**Homo sapiens RRP8, Ribosomal RNA-processing protein 8 [O43159] (entries 1 to 275 of 550)**

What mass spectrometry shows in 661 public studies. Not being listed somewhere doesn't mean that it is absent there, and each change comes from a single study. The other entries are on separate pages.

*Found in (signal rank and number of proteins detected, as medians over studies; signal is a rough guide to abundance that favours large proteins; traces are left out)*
• OVCAR-3 cells — rank 1500 of 7300 (3 studies, 1400 to 3600)
• 1BR3-hTERT cells — rank 1500 of 7400 (1 study)
• PSN1 cells — rank 1700 of 8900 (1 study)
• articular chondrocytes — rank 1600 of 7200 (1 study)
• Flp-In T-REx 293 cells — rank 1800 of 8300 (1 study)
• SK-MEL-2 cells — rank 1600 of 6600 (1 study)
• NCI-H929 cells — rank 1900 of 8500 (1 study)
• N/TERT-1 keratinocytes — rank 1700 of 6900 (1 study)
• germinal vesicle oocytes — rank 1600 of 6000 (1 study)
• K029A cells — rank 1700 of 6600 (1 study)
• OV231 cells — rank 1800 of 7200 (1 study)
• prostate tumor orthograft (Homo sapiens with Mus musculus) — rank 1100 of 3000 (1 study)
• Huh7 cells (Homo sapiens with Severe acute respiratory syndrome coronavirus 2) — rank 1600 of 5900 (2 studies, 1400 to 1900)
• A549 cells (Homo sapiens with Simian adenovirus Y25 with Severe acute respiratory syndrome coronavirus 2) — rank 1800 of 6400 (1 study)
• TIG-3 cells — rank 1800 of 6700 (1 study)
• HEK293T cells (Homo sapiens with Severe acute respiratory syndrome coronavirus 2) — rank 1600 of 5200 (1 study)
• 293T cells — rank 2000 of 7600 (1 study)
• 293T cells (Homo sapiens with Severe acute respiratory syndrome coronavirus 2) — rank 2000 of 7600 (1 study)
• CHME3 cells — rank 1400 of 3800 (1 study)
• JeKo-1 cells — rank 1700 of 5500 (1 study)
• CD4+ T cells — rank 2000 of 7700 (2 studies, 1100 to 3000)
• MD55A3 cells — rank 2000 of 7700 (1 study)
• NCI-H292 cells — rank 1800 of 6000 (1 study)
• HMC3 cells — rank 2100 of 8100 (2 studies)
• Huh7 cells (Homo sapiens with MERS coronavirus) — rank 2000 of 6900 (1 study)
• HT-1080 cells — rank 1700 of 5000 (5 studies, 460 to 2400)
• D283 Med cells — rank 2300 of 9600 (1 study)
• A-498 cells — rank 2100 of 7400 (1 study)
• SNU-423 cells — rank 2000 of 6600 (1 study)
• pancreatic cancer cells — rank 2000 of 6300 (3 studies, 1800 to 2200)
• SK-MEL-147 cells — rank 2200 of 8000 (1 study)
• K562 cells — rank 2000 of 6100 (21 studies, middle half 1800 to 2300)
• MO3.13 cells — rank 1400 of 3200 (1 study)
• 1321N1 cells — rank 2600 of 11000 (1 study)
• A549 cells (Homo sapiens with Severe acute respiratory syndrome coronavirus 2) — rank 2000 of 6000 (2 studies, 1700 to 2300)
• induced hepatocytes — rank 2000 of 5900 (1 study)
• cervical squamous cell carcinoma cells — rank 2100 of 6300 (1 study)
• colorectal cancer organoids — rank 2100 of 6300 (2 studies, 1700 to 2400)
• HEL cells — rank 1900 of 5500 (1 study)
• SW480 and SW620 cells — rank 1600 of 3700 (1 study)
• blastocyst — rank 2000 of 5800 (1 study)
• proximal tubular epithelial cells — rank 2100 of 6400 (1 study)
• CD34+ hematopoietic stem/progenitor cells — rank 2200 of 7000 (1 study)
• KM12 cells — rank 2200 of 6700 (1 study)
• MEL202 R625G-DEG cells — rank 2400 of 7900 (1 study)
• RC-K8 cells — rank 2400 of 7800 (1 study)
• Kasumi-1 cells — rank 1900 of 5200 (2 studies, 1600 to 2200)
• ARPE-19 cells — rank 2500 of 8300 (1 study)
• LS180 cells — rank 2800 of 11000 (1 study)
• SW480 cells — rank 2300 of 6900 (7 studies, 1700 to 3600)
• cultured cancer cells — rank 2500 of 8300 (1 study)
• SEM cells — rank 2500 of 8100 (1 study)
• OCI-AML2 cells — rank 2000 of 5200 (2 studies, 1500 to 2500)
• naive pluripotent stem cells — rank 1800 of 4300 (1 study)
• SNU-C5 cells (Homo sapiens with Escherichia coli) — rank 2600 of 9100 (1 study)
• PLB-985 cells — rank 2100 of 5900 (1 study)
• SK-MEL-28 cells — rank 2300 of 7000 (2 studies, 2100 to 2600)
• HCCLM3 cells — rank 2100 of 5800 (1 study)
• BT-20 cells — rank 2500 of 8100 (1 study)
• kidney tubular epithelial cells — rank 2700 of 9200 (1 study)
• OCI cells — rank 1500 of 2900 (1 study)
• MNT-1 cells — rank 2100 of 5800 (2 studies, 2100 to 2200)
• NALM-6 cells — rank 2600 of 8100 (1 study)
• LM3 cells — rank 2100 of 5300 (1 study)
• KMS-34 cells — rank 2000 of 4700 (1 study)
• LNCaP cells — rank 2200 of 6000 (7 studies, 1800 to 4000)
• A549 cells — rank 2300 of 6400 (23 studies, middle half 1900 to 3000)
• iPSC-derived cardiomyocytes — rank 3000 of 11000 (1 study)
• Huh7 cells (Homo sapiens with SARS coronavirus) — rank 2300 of 6500 (1 study)
• fibroblasts — rank 2200 of 6000 (4 studies, 1600 to 4600)
• QH cells — rank 1700 of 3500 (1 study)
• MDA-MB-435 cells — rank 1300 of 2000 (1 study)
• T-ALL cells — rank 2500 of 7500 (1 study)
• SW620 cells — rank 2400 of 6500 (5 studies, 1600 to 3700)
• MCF7 and T47D cells — rank 2500 of 7400 (1 study)
• SK-N-BE(2) cells (Homo sapiens with Human alphaherpesvirus 3) — rank 2200 of 5600 (1 study)
• BLM cells — rank 2600 of 7700 (1 study)
• A549 cells (Homo sapiens with Human adenovirus C serotype 5) — rank 2200 of 5600 (1 study)
• A375R cells — rank 2200 of 5600 (1 study)
• mobilized peripheral blood CD34+ cells — rank 2700 of 8300 (1 study)
• 2-cell embryo — rank 2300 of 6100 (1 study)
• HL-60 cells — rank 2200 of 5500 (4 studies, 1300 to 2700)
• JJN-3 cells — rank 2800 of 8400 (1 study)
• AML blasts — rank 2300 of 5800 (2 studies, 2100 to 2500)
• U2OS cells — rank 2400 of 6400 (11 studies, middle half 2000 to 2900)
• SNU-C5 cells — rank 2700 of 8000 (1 study)
• aortic smooth muscle cells — rank 2200 of 5300 (1 study)
• imBMEP-A cells — rank 1800 of 3500 (1 study)
• T2 cells — rank 2100 of 4700 (1 study)
• CD8+ CAR-T cells — rank 2400 of 6400 (1 study)
• HFFF-TERT fibroblasts (Homo sapiens with human cytomegalovirus) — rank 2600 of 7300 (1 study)
• ERα-CALUX cells — rank 2100 of 4700 (1 study)
• leukemic stem/progenitor cells — rank 2700 of 7800 (1 study)
• THP-1 cells (Homo sapiens with Semliki Forest virus) — rank 2100 of 4900 (1 study)
• KM12SM cells — rank 2500 of 6700 (1 study)
• A549-ACE2 cells (Homo sapiens with Severe acute respiratory syndrome-related coronavirus) — rank 2300 of 5700 (1 study)
• A549 cells (Homo sapiens with Influenza A virus) — rank 2600 of 7100 (4 studies, 1600 to 5000)
• giant cell tumor of bone cells — rank 2600 of 7000 (1 study)
• PANC-1 cells — rank 2600 of 7200 (4 studies, 1800 to 3300)
• A375 cells — rank 2400 of 6100 (11 studies, middle half 2100 to 2900)
• Mono-Mac-6 cells — rank 2400 of 6000 (1 study)
• gastric cancer cell lines — rank 2700 of 7500 (1 study)
• A549-ACE2 cells — rank 2400 of 5700 (3 studies, 1800 to 2700)
• SU.86.86 cells — rank 2800 of 7900 (1 study)
• neural progenitor cells — rank 2700 of 7300 (3 studies, 2300 to 4300)
• cancer cell lines — rank 2600 of 6900 (2 studies, 1500 to 3800)
• SK-BR-3 cells — rank 2400 of 5700 (2 studies)
• 22Rv1 cells — rank 2400 of 5500 (4 studies, 1300 to 3300)
• PEO1 cells — rank 2500 of 6300 (1 study)
• OV81.2 cells — rank 2700 of 7200 (1 study)
• CD4+ CAR-T cells — rank 2300 of 5100 (1 study)
• mesenchymal stem cells — rank 2700 of 7200 (2 studies, 2300 to 3100)
• EA.hy926 cells — rank 2800 of 7900 (2 studies, 2800 to 2900)
• SK-N-BE(2) cells — rank 2600 of 6600 (2 studies, 2200 to 3000)
• LNCaP AI cells — rank 2600 of 6700 (1 study)
• AML cells — rank 2500 of 5800 (4 studies, 1600 to 3000)
• HEK293T cells — rank 2400 of 5800 (32 studies, middle half 1900 to 3000)
• A549-ACE2 cells (Homo sapiens with Severe acute respiratory syndrome coronavirus 2) — rank 2400 of 5700 (3 studies, 1800 to 2600)
• SF188 cells — rank 1700 of 2800 (1 study)
• HD-MB03 cells — rank 2100 of 4300 (2 studies, 2000 to 2200)
• GP2d cells — rank 2500 of 6200 (1 study)
• OMM2.5 cells — rank 1900 of 3400 (1 study)
• LS1034 cells — rank 2900 of 7900 (1 study)
• C3A cells — rank 1900 of 3400 (1 study)
• NCH82 cells — rank 1700 of 2600 (1 study)
• SD-1 cells — rank 2500 of 5700 (1 study)
• MDA-MB-231 cells — rank 2500 of 6000 (18 studies, middle half 2200 to 3300)
• OPM-2 cells — rank 2900 of 8100 (1 study)
• bone marrow mesenchymal stem cells — rank 2700 of 7100 (1 study)
• glioblastoma stem cells — rank 1900 of 3400 (1 study)
• H460 cells — rank 2700 of 6500 (1 study)
• SK-HEP-1 cells — rank 2000 of 3600 (1 study)
• Hep3B2.1-7 cells — rank 2700 of 6600 (1 study)
• LM2 cells — rank 2900 of 7400 (1 study)
• A549-hACE2 cells — rank 2700 of 6700 (1 study)
• Expi293F cells — rank 2000 of 3400 (1 study)
• A549 cells (Homo sapiens with Influenza B virus) — rank 2400 of 5300 (1 study)
• ML-2 cells — rank 2600 of 5800 (1 study)
• HEL92.1.7 cells — rank 2600 of 5800 (1 study)
• NB4 cells — rank 2300 of 4900 (2 studies, 2000 to 2700)
• ovarian clear cell carcinoma cells — rank 2600 of 6100 (1 study)
• MM.1S cells — rank 2500 of 5400 (7 studies, 2000 to 3100)
• RS4;11 cells — rank 2600 of 5800 (1 study)
• ME-1 cells — rank 2600 of 5800 (1 study)
• SUM159PT cells — rank 2500 of 5600 (5 studies, 1200 to 2800)
• A549-hACE2 cells (Homo sapiens with Severe acute respiratory syndrome coronavirus 2) — rank 2800 of 6700 (1 study)
• SKM-1 cells — rank 2600 of 6000 (1 study)
• HepG2 cells — rank 2700 of 6400 (18 studies, middle half 2200 to 3100)
• Merkel cell carcinoma xenograft tumor (Homo sapiens with Mus musculus) — rank 3500 of 11000 (1 study)
• RKO cells — rank 2600 of 5900 (7 studies, 1400 to 3600)
• KM12C cells — rank 2800 of 6800 (1 study)
• OCI-AML5 cells — rank 2600 of 5900 (1 study)
• OCI-Ly1 cells — rank 3100 of 7900 (1 study)
• SK-N-BE(2)-C cells — rank 2400 of 4700 (1 study)
• KG-1 cells — rank 2700 of 6000 (1 study)
• A431 cells — rank 3100 of 8000 (2 studies, 2900 to 3300)
• prostate cancer cells — rank 3200 of 8400 (2 studies, 2900 to 3500)
• MM6 cells — rank 2700 of 5900 (1 study)
• SK-MEL-239 cells — rank 2400 of 4700 (1 study)
• AsPC-1 cells — rank 2800 of 6700 (1 study)
• SH-SY5Y cells — rank 3000 of 7500 (12 studies, middle half 2700 to 3800)
• Caki-1 cells — rank 2000 of 3400 (1 study)
• metastatic pancreatic ductal adenocarcinoma tumor — rank 2900 of 7000 (1 study)
• TEX cells — rank 2900 of 6800 (1 study)
• MCF10A cells — rank 3000 of 7200 (5 studies, 1400 to 3800)
• kidney endothelial cells — rank 3300 of 8500 (1 study)
• RCC4 cells — rank 2800 of 6300 (1 study)
• HaCaT cells (Homo sapiens with Human alphaherpesvirus 1) — rank 2700 of 5800 (1 study)
• OMM2.3 cells — rank 2000 of 3300 (1 study)
• Huh7 cells — rank 3000 of 7400 (9 studies, middle half 2800 to 3500)
• lung endothelial cells — rank 3300 of 8500 (1 study)
• PL-21 cells — rank 2700 of 5700 (1 study)
• double-positive cells — rank 2700 of 5800 (1 study)
• peripheral blood leukemia cells — rank 2700 of 5600 (3 studies, 2500 to 3300)
• Ramos cells — rank 2700 of 5500 (4 studies, 2100 to 4200)
• THP-1 cells — rank 2700 of 5900 (13 studies, middle half 2600 to 3100)
• limbal epithelial stem cells — rank 2300 of 4100 (1 study)
• breast tumor — rank 2400 of 4600 (1 study)
• embryonic stem cells — rank 3000 of 7200 (5 studies, 2100 to 4600)
• MCF-7 cells — rank 3000 of 6900 (15 studies, middle half 2500 to 3600)
• U-87 MG cells — rank 3200 of 7900 (2 studies, 3100 to 3300)
• KCNR cells — rank 3400 of 8700 (1 study)
• HEK293A cells — rank 2400 of 4400 (1 study)
• KYSE-270 cells — rank 3300 of 8300 (1 study)
• HEK293 cells — rank 3000 of 6900 (35 studies, middle half 2300 to 3500)
• neurons — rank 2700 of 5800 (1 study)
• WPMY-1 cells — rank 2000 of 3100 (1 study)
• cultured breast cell line — rank 3000 of 6900 (1 study)
• OCI-AML3 cells — rank 2600 of 5200 (2 studies, 2100 to 3100)
• glioblastoma cells — rank 3100 of 7200 (3 studies, 2100 to 3800)
• diffuse intrinsic pontine glioma cells — rank 2100 of 3300 (1 study)
• induced neurons — rank 3200 of 7600 (3 studies, 2900 to 5400)
• peripheral blood leukocytes — rank 2300 of 4100 (1 study)
• iPSC-derived neuronal cells — rank 3200 of 7600 (1 study)
• H4 cells — rank 2600 of 5100 (1 study)
• valve interstitial cells — rank 3200 of 7600 (1 study)
• Flp-In 293 cells — rank 3200 of 7700 (1 study)
• 143B cells — rank 2500 of 4500 (1 study)
• MDA-MB-231-LM2 cells — rank 2700 of 5600 (1 study)
• VCaP cells — rank 3100 of 7100 (1 study)
• CuFi-5 cells — rank 2200 of 3700 (1 study)
• TT cells — rank 3300 of 8100 (1 study)
• SIG-M5 cells — rank 2800 of 5800 (1 study)
• liver sinusoidal endothelial cells — rank 3000 of 6800 (1 study)
• MV4-11 cells — rank 3000 of 6700 (4 studies, 2100 to 4200)
• UM-UC-3 cells — rank 2400 of 4100 (2 studies, 1600 to 3100)
• RD cells — rank 3300 of 7700 (2 studies, 2600 to 3900)
• 92-1 cells — rank 2000 of 2900 (1 study)
• KBM-7 cells — rank 3200 of 7500 (1 study)
• trophectoderm-like cells — rank 3500 of 8600 (1 study)
• osteosarcoma cells — rank 3200 of 7100 (1 study)
• BE(2)-C cells — rank 3200 of 7400 (1 study)
• soleus muscle — rank 2800 of 5800 (1 study)
• T-REx-293 cells — rank 3100 of 7100 (2 studies, 2900 to 3400)
• brain endothelial cells — rank 3500 of 8500 (1 study)
• HMy2.C1R cells — rank 3300 of 7700 (1 study)
• A2780 cells — rank 3300 of 7600 (2 studies, 3100 to 3500)
• HT-29 cells — rank 3300 of 7500 (5 studies, 1600 to 4800)
• VL-17A cells — rank 2900 of 6100 (1 study)
• U1 cells (Homo sapiens with Human immunodeficiency virus 1) — rank 3000 of 6400 (1 study)
• hTERT RPE-1 cells — rank 3300 of 7800 (2 studies, 3000 to 3700)
• SCC-25 cells — rank 2200 of 3300 (1 study)
• MRC-5 cells (Homo sapiens with Simian adenovirus Y25 with Severe acute respiratory syndrome coronavirus 2) — rank 2900 of 5900 (1 study)
• NCI-H2030 cells — rank 2800 of 5600 (2 studies, 2400 to 3300)
• HaCaT cells — rank 3500 of 8400 (3 studies, 2800 to 4200)
• iPSC-derived neurons — rank 3300 of 7500 (4 studies, 2300 to 5100)
• astrocytes (Homo sapiens with Human immunodeficiency virus 1 with Severe acute respiratory syndrome coronavirus 2) — rank 2900 of 5600 (1 study)
• KG-1a cells — rank 3000 of 6000 (1 study)
• HAP1 cells — rank 3200 of 7100 (9 studies, middle half 2400 to 3900)
• Jurkat cells — rank 3100 of 6700 (12 studies, middle half 2700 to 3400)
• Burkitt lymphoma tumor — rank 2700 of 4900 (1 study)
• MOLM-13 cells — rank 2900 of 5800 (3 studies, 2300 to 3800)
• EGI-1 cells — rank 2900 of 5800 (1 study)
• Panc 10.05 cells — rank 2900 of 5500 (1 study)
• EOL-1 cells — rank 3000 of 5900 (1 study)
• AC16 cells (Homo sapiens with Severe acute respiratory syndrome coronavirus 2) — rank 2600 of 4400 (1 study)
• naive T cells — rank 2900 of 5400 (1 study)
• low-grade serous ovarian carcinoma cell lines — rank 2900 of 5500 (1 study)
• U937 cells — rank 2800 of 5400 (6 studies, 1300 to 3100)
• OE33 cells — rank 2600 of 4600 (2 studies, 2200 to 3100)
• HUVEC — rank 3400 of 7500 (4 studies, 2900 to 4400)
• patient-derived tumoroids — rank 3200 of 6600 (1 study)
• iPSC-derived microglia — rank 3200 of 6700 (2 studies, 2800 to 3600)
• astrocytes — rank 2900 of 5600 (1 study)
• MIA PaCa-2 cells — rank 3100 of 6100 (8 studies, middle half 2800 to 3300)
• BT40 cells — rank 2700 of 4600 (1 study)
• HepAD38 cells — rank 2600 of 4400 (1 study)
• T cells — rank 2500 of 3900 (2 studies, 2200 to 2700)
• AMO-1 cells — rank 2900 of 5300 (1 study)
• astrocytes (Homo sapiens with Severe acute respiratory syndrome coronavirus 2) — rank 3000 of 5600 (1 study)
• SW1463 cells — rank 3700 of 8600 (1 study)
• THP-1 macrophages — rank 3000 of 5500 (2 studies, 2500 to 3400)
• LP-1 cells — rank 3600 of 8100 (1 study)
• cerebral organoids — rank 3500 of 7500 (3 studies, 3200 to 4900)
• NCI-H1568 cells — rank 3400 of 7200 (1 study)
• acute myeloid leukemia cells — rank 2600 of 4300 (1 study)
• T47D cells — rank 3100 of 5900 (3 studies, 2700 to 3300)
• DLD-1 cells — rank 2500 of 3800 (9 studies, middle half 2300 to 2800)
• KM12L4a cells — rank 3000 of 5600 (1 study)
• glioma stem cells — rank 3400 of 7000 (3 studies, 1800 to 4500)
• T24 cells — rank 3600 of 7700 (2 studies, 3000 to 4200)
• MRC-5 cells — rank 3100 of 5900 (1 study)
• HFFF-TERT fibroblasts (Homo sapiens with Human betaherpesvirus 5) — rank 3400 of 7000 (2 studies, 3000 to 3800)
• SW1990 cells — rank 3400 of 7000 (1 study)
• iPSC-derived midbrain progenitor cells — rank 3300 of 6700 (1 study)
• Hs 578T cells — rank 3100 of 5800 (1 study)
• colon organoids — rank 3500 of 7500 (1 study)
• MOLT-4 cells — rank 3200 of 6100 (1 study)
• BT-474 cells — rank 3200 of 6100 (3 studies, 2500 to 3700)
• AGS cells — rank 3300 of 6500 (2 studies)
• MEG-01 cells — rank 3500 of 7300 (2 studies, 3400 to 3700)
• cardiac endothelial cells — rank 3800 of 8400 (1 study)
• bronchial epithelial cells — rank 3000 of 5500 (1 study)
• DAOY cells — rank 3500 of 7000 (1 study)
• lymphoblastoid cells — rank 2500 of 3600 (2 studies, 1800 to 3200)